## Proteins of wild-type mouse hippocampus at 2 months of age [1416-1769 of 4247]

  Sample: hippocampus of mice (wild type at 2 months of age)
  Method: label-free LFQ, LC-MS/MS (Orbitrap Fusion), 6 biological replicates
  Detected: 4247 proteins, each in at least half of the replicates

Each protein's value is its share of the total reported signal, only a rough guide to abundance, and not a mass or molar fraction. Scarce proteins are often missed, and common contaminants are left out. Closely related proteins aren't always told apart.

gene	protein	share (ppm)	seen_in
Tmx4	Thioredoxin-related transmembrane protein 4	58	6/6
Ckap4	Cytoskeleton-associated protein 4	57	6/6
Gabrg2	Gamma-aminobutyric acid receptor subunit gamma-2	57	6/6
Fermt2	Fermitin family homolog 2	57	6/6
Myo6	Unconventional myosin-VI	57	6/6
Pnp	Purine nucleoside phosphorylase	57	6/6
Acp1	Low molecular weight phosphotyrosine protein phosphatase	57	6/6
Cdipt	CDP-diacylglycerol--inositol 3-phosphatidyltransferase	57	6/6
Cul1	Cullin-1	57	6/6
Clip2	CAP-Gly domain-containing linker protein 2	57	6/6
Prxl2a	Peroxiredoxin-like 2A	57	6/6
Stoml2	Stomatin-like protein 2, mitochondrial	57	6/6
Bag6	Large proline-rich protein BAG6	57	6/6
Ube2v1	Ubiquitin-conjugating enzyme E2 variant 1	57	6/6
Kpna4	Importin subunit alpha-3	56	6/6
Rmdn3	Regulator of microtubule dynamics protein 3	56	6/6
Gas7	Growth arrest-specific protein 7	56	6/6
Gsto1	Glutathione S-transferase omega-1	56	6/6
Eif3c	Eukaryotic translation initiation factor 3 subunit C	56	6/6
Mtor	Serine/threonine-protein kinase mTOR	56	6/6
Kgd4	Alpha-ketoglutarate dehydrogenase component 4	56	6/6
Prpf19	Pre-mRNA-processing factor 19	56	6/6
Vps13c	Intermembrane lipid transfer protein VPS13C	56	6/6
Vamp1	Vesicle-associated membrane protein 1	56	6/6
Mthfd1l	Monofunctional C1-tetrahydrofolate synthase, mitochondrial	56	6/6
Hsd17b4	Peroxisomal multifunctional enzyme type 2	56	6/6
Pak2	Serine/threonine-protein kinase PAK 2	55	6/6
Tecpr1	Tectonin beta-propeller repeat-containing protein 1	55	6/6
Pdia4	Protein disulfide-isomerase A4	55	6/6
Atp6v1g1	V-type proton ATPase subunit G 1	55	6/6
Cacnb4	Voltage-dependent L-type calcium channel subunit beta-4	55	6/6
Pitpnm1	Membrane-associated phosphatidylinositol transfer protein 1	55	6/6
Uba5	Ubiquitin-like modifier-activating enzyme 5	55	6/6
Slc2a1	Solute carrier family 2, facilitated glucose transporter member 1	55	6/6
Tomm34	Mitochondrial import receptor subunit TOM34	55	6/6
Wdr13	WD repeat-containing protein 13	55	6/6
Timm13	Mitochondrial import inner membrane translocase subunit Tim13	55	6/6
Gsr	Glutathione reductase, mitochondrial	55	6/6
Lars1	Leucine--tRNA ligase, cytoplasmic	55	6/6
Nisch	Nischarin	54	6/6
Exog	Nuclease EXOG, mitochondrial	54	6/6
Clic4	Chloride intracellular channel protein 4	54	6/6
Afg2a	ATPase family gene 2 protein homolog A	54	6/6
Vps52	Vacuolar protein sorting-associated protein 52 homolog	54	6/6
Snrnp70	U1 small nuclear ribonucleoprotein 70 kDa	54	6/6
Rapgef4	Rap guanine nucleotide exchange factor 4	54	6/6
Rpl32	Large ribosomal subunit protein eL32	54	6/6
Chl1	Neural cell adhesion molecule L1-like protein	54	6/6
Plpp3	Phospholipid phosphatase 3	54	6/6
H1-5	Histone H1.5	54	6/6
Hsd17b12	Very-long-chain 3-oxoacyl-CoA reductase	54	6/6
Uggt1	UDP-glucose:glycoprotein glucosyltransferase 1	54	6/6
Rap2a	Ras-related protein Rap-2a	54	6/6
Mrpl12	Large ribosomal subunit protein bL12m	54	6/6
Erh	Enhancer of rudimentary homolog	54	6/6
Coro7	Coronin-7	54	6/6
Rgs14	Regulator of G-protein signaling 14	54	6/6
Akr1b10	aldose reductase	54	6/6
Gmpr	GMP reductase 1	54	6/6
Klc2	Kinesin light chain 2	54	6/6
Psmd8	26S proteasome non-ATPase regulatory subunit 8	54	6/6
Akr7a2	Aflatoxin B1 aldehyde reductase member 2	53	6/6
Rab3gap2	RAB3 GTPase activating protein subunit 2	53	6/6
Tspan2	Tetraspanin-2	53	6/6
Elmo2	Engulfment and cell motility protein 2	53	6/6
Nif3l1	NIF3-like protein 1	53	6/6
Setd7	Histone-lysine N-methyltransferase SETD7	53	6/6
Calu	Calumenin	53	6/6
Cbx3	Chromobox protein homolog 3	53	6/6
Sh3gl1	Endophilin-A2	53	6/6
Acadsb	Short/branched chain specific acyl-CoA dehydrogenase, mitochondrial	53	6/6
Ociad2	OCIA domain-containing protein 2	53	6/6
Pspc1	Paraspeckle component 1	53	6/6
Hint2	Adenosine 5'-monophosphoramidase HINT2	53	6/6
Rab5c	Ras-related protein Rab-5C	53	6/6
Gabbr1	Gamma-aminobutyric acid type B receptor subunit 1	52	6/6
Tfg	TFG protein	52	6/6
Camk4	Calcium/calmodulin-dependent protein kinase type IV	52	6/6
Pdk3	[Pyruvate dehydrogenase (acetyl-transferring)] kinase isozyme 3, mitochondrial	52	6/6
Stk39	STE20/SPS1-related proline-alanine-rich protein kinase	52	6/6
Prpf8	Pre-mRNA-processing-splicing factor 8	52	6/6
Exoc4	Exocyst complex component 4	52	6/6
Tbca	Tubulin-specific chaperone A	52	6/6
Scn2b	Sodium channel regulatory subunit beta-2	52	6/6
Gaa	Lysosomal alpha-glucosidase	51	6/6
Pycr2	Pyrroline-5-carboxylate reductase 2	51	6/6
Pdk2	[Pyruvate dehydrogenase (acetyl-transferring)] kinase isozyme 2, mitochondrial	51	6/6
Ruvbl2	RuvB-like 2	51	6/6
Mpst	3-mercaptopyruvate sulfurtransferase	51	6/6
Iqgap2	Ras GTPase-activating-like protein IQGAP2	51	6/6
Dctn3	Dynactin subunit 3	51	6/6
Ngef	Ephexin-1	51	6/6
Eif2s3x	Eukaryotic translation initiation factor 2 subunit 3, X-linked	51	6/6
Adss2	Adenylosuccinate synthetase isozyme 2	51	6/6
Pmpca	Mitochondrial-processing peptidase subunit alpha	51	6/6
Rps26	Small ribosomal subunit protein eS26	50	6/6
Acyp1	Acylphosphatase-1	50	6/6
Snrpd1	Small nuclear ribonucleoprotein Sm D1	50	6/6
Hexb	Beta-hexosaminidase subunit beta	50	6/6
Kif5b	Kinesin-1 heavy chain	50	6/6
Cacna1e	Voltage-dependent R-type calcium channel subunit alpha-1E	50	6/6
Tubal3	Tubulin alpha chain-like 3	50	6/6
Gpc1	Glypican-1	50	6/6
Slc25a18	Mitochondrial glutamate carrier 2	50	6/6
Ntrk2	BDNF/NT-3 growth factors receptor	50	6/6
Tmem30a	Cell cycle control protein 50A	49	6/6
Trap1	Heat shock protein 75 kDa, mitochondrial	49	6/6
Btf3l4	Transcription factor BTF3 homolog 4	49	6/6
Chordc1	Cysteine and histidine-rich domain-containing protein 1	49	6/6
Arfip2	Arfaptin-2	49	6/6
Prune1	Exopolyphosphatase PRUNE1	49	6/6
Dctn4	Dynactin subunit 4	49	6/6
Pacsin2	Protein kinase C and casein kinase substrate in neurons protein 2	49	6/6
Smap1	Stromal membrane-associated protein 1	49	6/6
Cops7b	COP9 signalosome complex subunit 7b	49	6/6
Rpl36	Large ribosomal subunit protein eL36	49	6/6
Tceal3	Transcription elongation factor A protein-like 3	49	6/6
Eif5	Eukaryotic translation initiation factor 5	49	6/6
Brcc3	Lys-63-specific deubiquitinase BRCC36	49	6/6
Snrnp200	U5 small nuclear ribonucleoprotein 200 kDa helicase	49	6/6
Chmp4b	Charged multivesicular body protein 4b	48	6/6
Snx12	Sorting nexin-12	48	6/6
Vgf	Neurosecretory protein VGF	48	6/6
Mccc1	Methylcrotonoyl-CoA carboxylase subunit alpha, mitochondrial	48	6/6
Rps27l	Small ribosomal subunit protein eS27-like	48	6/6
Vta1	Vacuolar protein sorting-associated protein VTA1 homolog	48	6/6
Hsdl1	Inactive hydroxysteroid dehydrogenase-like protein 1	48	6/6
Mark2	Serine/threonine-protein kinase MARK2	48	6/6
Slc25a13	Electrogenic aspartate/glutamate antiporter SLC25A13, mitochondrial	48	6/6
Eif3m	Eukaryotic translation initiation factor 3 subunit M	48	6/6
Tomm40	Mitochondrial import receptor subunit TOM40 homolog	48	6/6
Ddost	Dolichyl-diphosphooligosaccharide--protein glycosyltransferase 48 kDa subunit	48	6/6
Rnf14	E3 ubiquitin-protein ligase RNF14	48	6/6
Adam11	Disintegrin and metalloproteinase domain-containing protein 11	48	6/6
Cspg5	Chondroitin sulfate proteoglycan 5	48	6/6
Arf4	ADP-ribosylation factor 4	48	6/6
Serpina3m	Serine protease inhibitor A3M	48	6/6
Comt	Catechol O-methyltransferase	48	6/6
Eif3b	Eukaryotic translation initiation factor 3 subunit B	48	6/6
Kcnma1	Calcium-activated potassium channel subunit alpha-1	48	6/6
Cdc42bpb	Serine/threonine-protein kinase MRCK beta	48	6/6
Smc1a	Structural maintenance of chromosomes protein 1A	47	6/6
Rbbp4	Histone-binding protein RBBP4	47	6/6
Tpd52	Tumor protein D52	47	6/6
Vps50	Syndetin	47	6/6
Aldh1a1	Aldehyde dehydrogenase 1A1	47	6/6
Upf1	Regulator of nonsense transcripts 1	47	6/6
Mat2b	Methionine adenosyltransferase 2 subunit beta	47	6/6
Adprh	ADP-ribosylhydrolase ARH1	47	6/6
Pcyt2	Ethanolamine-phosphate cytidylyltransferase	47	6/6
Sparcl1	SPARC-like protein 1	47	6/6
Tnks1bp1	182 kDa tankyrase-1-binding protein	47	6/6
Coq9	Ubiquinone biosynthesis protein COQ9, mitochondrial	47	6/6
Ppp1r1a	Protein phosphatase 1 regulatory subunit 1A	47	6/6
Mcts1	Malignant T-cell-amplified sequence 1	47	6/6
Tanc2	Protein TANC2	46	6/6
Kcnd2	A-type voltage-gated potassium channel KCND2	46	6/6
Exoc7	Exocyst complex component 7	46	6/6
Mars1	Methionine--tRNA ligase, cytoplasmic	46	6/6
Grcc10	Protein C10	46	6/6
Sub1	Activated RNA polymerase II transcriptional coactivator p15	46	6/6
Dpp3	Dipeptidyl peptidase 3	46	6/6
Oga	Protein O-GlcNAcase	46	6/6
Strn3	Striatin-3	46	6/6
Dbt	Lipoamide acyltransferase component of branched-chain alpha-keto acid dehydrogenase complex, mitochondrial	46	6/6
Snx2	Sorting nexin-2	46	6/6
Ilf3	Interleukin enhancer-binding factor 3	46	6/6
Pfdn5	Prefoldin subunit 5	46	6/6
Erp44	Endoplasmic reticulum resident protein 44	46	6/6
Hmgcl	Hydroxymethylglutaryl-CoA lyase, mitochondrial	46	6/6
Vps26a	Vacuolar protein sorting-associated protein 26A	46	6/6
Aimp1	Aminoacyl tRNA synthase complex-interacting multifunctional protein 1	46	6/6
Mat2a	S-adenosylmethionine synthase isoform type-2	46	6/6
Exoc1	Exocyst complex component 1	46	6/6
Nae1	NEDD8-activating enzyme E1 regulatory subunit	46	6/6
Plxnb2	Plexin-B2	46	6/6
Eif4a3	Eukaryotic initiation factor 4A-III	46	6/6
Nit1	Deaminated glutathione amidase	45	6/6
Vps45	Vacuolar protein sorting-associated protein 45	45	6/6
Ahsg	Alpha-2-HS-glycoprotein	45	6/6
Alyref	THO complex subunit 4	45	6/6
Cpne7	Copine-7	45	6/6
Snx5	Sorting nexin-5	45	6/6
Slc6a7	Sodium-dependent proline transporter	45	6/6
Wasf3	Actin-binding protein WASF3	45	6/6
Khdrbs1	KH domain-containing, RNA-binding, signal transduction-associated protein 1	45	6/6
Cops8	COP9 signalosome complex subunit 8	45	6/6
Gpr37l1	G-protein coupled receptor 37-like 1	45	6/6
Clvs1	Clavesin-1	45	6/6
Tmem65	Transmembrane protein 65	44	6/6
Kars1	Lysine--tRNA ligase	44	6/6
Capn5	Calpain-5	44	6/6
Gart	Trifunctional purine biosynthetic protein adenosine-3	44	6/6
Tbcb	Tubulin-folding cofactor B	44	6/6
Lrrc57	Leucine-rich repeat-containing protein 57	44	6/6
Nf1	Neurofibromin	44	6/6
Copb2	Coatomer subunit beta'	44	6/6
Tpp1	Tripeptidyl-peptidase 1	44	6/6
Arfgef2	Brefeldin A-inhibited guanine nucleotide-exchange protein 2	44	6/6
Ptprn2	Receptor-type tyrosine-protein phosphatase N2	44	6/6
Lrrc47	Leucine-rich repeat-containing protein 47	44	6/6
Tnpo3	Transportin-3	44	6/6
Acadm	Medium-chain specific acyl-CoA dehydrogenase, mitochondrial	44	6/6
Ndufa3	NADH dehydrogenase [ubiquinone] 1 alpha subcomplex subunit 3	43	6/6
Snrpd2	Small nuclear ribonucleoprotein Sm D2	43	6/6
Ppt1	Palmitoyl-protein thioesterase 1	43	6/6
Rpl35	Large ribosomal subunit protein uL29	43	6/6
Prdx4	Peroxiredoxin-4	43	6/6
Elavl4	ELAV-like protein 4	43	6/6
Blvra	Biliverdin reductase A	43	6/6
Cyp46a1	Cholesterol 24-hydroxylase	43	6/6
Mob4	MOB-like protein phocein	43	6/6
Syne1	Nesprin-1	43	6/6
Katnb1	Katanin p80 WD40 repeat-containing subunit B1	43	6/6
Eppk1	Epiplakin	43	6/6
Arcn1	Coatomer subunit delta	43	6/6
Pip4k2a	Phosphatidylinositol 5-phosphate 4-kinase type-2 alpha	43	6/6
Strn4	Striatin-4	43	6/6
Tln1	Talin-1	43	6/6
Rhog	Rho-related GTP-binding protein RhoG	43	6/6
Ttr	Transthyretin	43	6/6
Apmap	Adipocyte plasma membrane-associated protein	43	6/6
Vps13a	Intermembrane lipid transfer protein VPS13A	43	6/6
Mccc2	Methylcrotonoyl-CoA carboxylase beta chain, mitochondrial	43	6/6
Ermn	Ermin	43	6/6
Etf1	Eukaryotic peptide chain release factor subunit 1	43	6/6
Timm44	Mitochondrial import inner membrane translocase subunit TIM44	42	6/6
Ppp1r2	Protein phosphatase inhibitor 2	42	6/6
Snx6	Sorting nexin-6	42	6/6
Rpl35a	Large ribosomal subunit protein eL33	42	6/6
Ppm1f	Protein phosphatase 1F	42	6/6
Gabbr2	Gamma-aminobutyric acid type B receptor subunit 2	42	6/6
Wbp2	WW domain-binding protein 2	42	6/6
Ppp1r12a	Protein phosphatase 1 regulatory subunit 12A	42	6/6
Snph	Syntaphilin	42	6/6
Syn3	Synapsin-3	42	6/6
Asap1	Arf-GAP with SH3 domain, ANK repeat and PH domain-containing protein 1	42	6/6
Nampt	Nicotinamide phosphoribosyltransferase	42	6/6
Afdn	Afadin	42	6/6
Epn2	Epsin-2	42	6/6
Sorbs1	Sorbin and SH3 domain-containing protein 1	42	6/6
Sipa1l1	Signal-induced proliferation-associated 1-like protein 1	42	6/6
Lrpap1	Alpha-2-macroglobulin receptor-associated protein	42	6/6
Dhx15	ATP-dependent RNA helicase DHX15	42	6/6
Coq6	Ubiquinone biosynthesis monooxygenase COQ6, mitochondrial	42	6/6
Fkbp8	Peptidyl-prolyl cis-trans isomerase FKBP8	41	6/6
Nfs1	Cysteine desulfurase	41	6/6
Mtnd1	NADH-ubiquinone oxidoreductase chain 1	41	6/6
Rab5b	Ras-related protein Rab-5B	41	6/6
Rimbp2	RIMS-binding protein 2	41	6/6
Abcf3	ATP-binding cassette sub-family F member 3	41	5/6
Fbxo41	F-box only protein 41	41	6/6
Abracl	Costars family protein ABRACL	41	6/6
Mlf2	Myeloid leukemia factor 2	41	6/6
Dync1i2	Cytoplasmic dynein 1 intermediate chain 2	41	6/6
Alad	Delta-aminolevulinic acid dehydratase	40	6/6
Nup85	Nuclear pore complex protein Nup85	40	5/6
Apoa2	Apolipoprotein A-II	40	6/6
Hdlbp	Vigilin	40	6/6
Msn	Moesin	40	6/6
Fsd1	Fibronectin type III and SPRY domain-containing protein 1	40	6/6
Ociad1	OCIA domain-containing protein 1	40	6/6
Ube2k	Ubiquitin-conjugating enzyme E2 K	40	6/6
Ppp1cc	Serine/threonine-protein phosphatase PP1-gamma catalytic subunit	40	6/6
Tbc1d10b	TBC1 domain family member 10B	40	6/6
Caprin1	Caprin-1	40	6/6
Sf3b3	Splicing factor 3B subunit 3	40	6/6
Ablim1	Actin-binding LIM protein 1	40	6/6
Ppif	Peptidyl-prolyl cis-trans isomerase F, mitochondrial	40	6/6
Dtd1	D-aminoacyl-tRNA deacylase 1	40	6/6
Stx7	Syntaxin-7	40	6/6
Pdap1	28 kDa heat- and acid-stable phosphoprotein	40	6/6
Ppp2r5c	Serine/threonine-protein phosphatase 2A 56 kDa regulatory subunit gamma isoform	40	6/6
Slc25a51	Mitochondrial nicotinamide adenine dinucleotide transporter SLC25A51	39	6/6
Gucy1a2	Guanylate cyclase soluble subunit alpha-2	39	6/6
Slc44a1	Choline transporter-like protein 1	39	6/6
Cmas	N-acylneuraminate cytidylyltransferase	39	6/6
Homer3	Homer protein homolog 3	39	6/6
Eif3d	Eukaryotic translation initiation factor 3 subunit D	39	6/6
Isoc2a	Isochorismatase domain-containing protein 2A	39	6/6
Dgkz	Diacylglycerol kinase zeta	39	6/6
Osbp	Oxysterol-binding protein 1	39	6/6
Ube3a	Ubiquitin-protein ligase E3A	39	6/6
Sgtb	Small glutamine-rich tetratricopeptide repeat-containing protein beta	39	6/6
Eftud2	116 kDa U5 small nuclear ribonucleoprotein component	39	6/6
Exoc5	Exocyst complex component 5	39	6/6
Clasp1	CLIP-associating protein 1	39	6/6
Ufm1	Ubiquitin-fold modifier 1	39	6/6
Capza1	F-actin-capping protein subunit alpha-1	39	6/6
Tiprl	TIP41-like protein	38	6/6
Asah1	Acid ceramidase	38	6/6
Sec24c	SEC24 homolog C, COPII coat complex component	38	6/6
Eif3j1/Eif3j2	Eukaryotic translation initiation factor 3 subunit J-A	38	6/6
Plaa	Phospholipase A-2-activating protein	38	6/6
Srgap2	SLIT-ROBO Rho GTPase-activating protein 2	38	6/6
Acsl1	Long-chain-fatty-acid--CoA ligase 1	38	6/6
Mybpc1	Myosin-binding protein C, slow-type	38	6/6
Abce1	ATP-binding cassette sub-family E member 1	38	6/6
Jpt1	Jupiter microtubule associated homolog 1	38	6/6
Glrx5	Glutaredoxin-related protein 5, mitochondrial	38	6/6
Arhgap35	Rho GTPase-activating protein 35	38	6/6
Tpm4	Tropomyosin alpha-4 chain	38	6/6
Snx3	Sorting nexin-3	38	6/6
Ftl1	Ferritin light chain 1	38	6/6
Enoph1	Enolase-phosphatase E1	37	6/6
Pmm1	Phosphomannomutase 1	37	6/6
Grpel1	GrpE protein homolog 1, mitochondrial	37	6/6
Ptpn23	Tyrosine-protein phosphatase non-receptor type 23	37	6/6
Snx4	Sorting nexin-4	37	6/6
Fubp1	Far upstream element-binding protein 1	37	6/6
Nucb1	Nucleobindin-1	37	6/6
Prkar1b	cAMP-dependent protein kinase type I-beta regulatory subunit	37	6/6
Lin7c	Protein lin-7 homolog C	37	6/6
Pick1		37	6/6
U2af1	Splicing factor U2AF 35 kDa subunit	37	6/6
Lrrc4b	Leucine-rich repeat-containing protein 4B	37	6/6
Phactr1	Phosphatase and actin regulator 1	37	6/6
Gatd1	Glutamine amidotransferase-like class 1 domain-containing protein 1	37	6/6
Cbr3	Carbonyl reductase [NADPH] 3	37	6/6
Map7d1	MAP7 domain-containing protein 1	37	6/6
Timm8a1	Mitochondrial import inner membrane translocase subunit Tim8 A	37	6/6
Abhd6	Monoacylglycerol lipase ABHD6	37	6/6
Mtarc2	Mitochondrial amidoxime reducing component 2	36	6/6
Rras2	Ras-related protein R-Ras2	36	6/6
G6pdx	Glucose-6-phosphate 1-dehydrogenase X	36	6/6
Myh11	Myosin-11	36	6/6
Selenbp1/Selenbp2	Methanethiol oxidase	36	6/6
Mtx1	Metaxin-1	36	6/6
Isyna1	Inositol-3-phosphate synthase 1	36	6/6
Rasa1	Ras GTPase-activating protein 1	36	6/6
Pepd	Xaa-Pro dipeptidase	36	6/6
Dlgap3	Disks large-associated protein 3	36	6/6
Nedd4l	E3 ubiquitin-protein ligase NEDD4-like	36	6/6
Ubap2l	Ubiquitin-associated protein 2-like	36	6/6
Arl8a	ADP-ribosylation factor-like protein 8A	36	6/6
Nipsnap3b	Protein NipSnap homolog 3B	36	6/6
Fam162a	Protein FAM162A	36	6/6
Nos1	Nitric oxide synthase 1	36	6/6
Eif4e	Eukaryotic translation initiation factor 4E	36	6/6
Hectd4	HECT domain E3 ubiquitin protein ligase 4	35	6/6
Cygb	Cytoglobin	35	6/6
Hspa1l	Heat shock 70 kDa protein 1-like	35	5/6
Prrt1	Proline-rich transmembrane protein 1	35	6/6
Sumo3	Small ubiquitin-related modifier 3	35	6/6
Exoc2	Exocyst complex component 2	35	6/6
Sae1	SUMO-activating enzyme subunit 1	35	6/6
Slc27a4	Long-chain fatty acid transport protein 4	35	6/6
Serpinb1a	Leukocyte elastase inhibitor A	35	6/6
Drg2	Developmentally-regulated GTP-binding protein 2	35	6/6
Lgals1	Galectin-1	35	6/6
Rabl6	Rab-like protein 6	35	6/6
Nop56	Nucleolar protein 56	35	6/6
Efr3b	Protein EFR3 homolog B	35	6/6
Nova2	RNA-binding protein Nova-2	35	6/6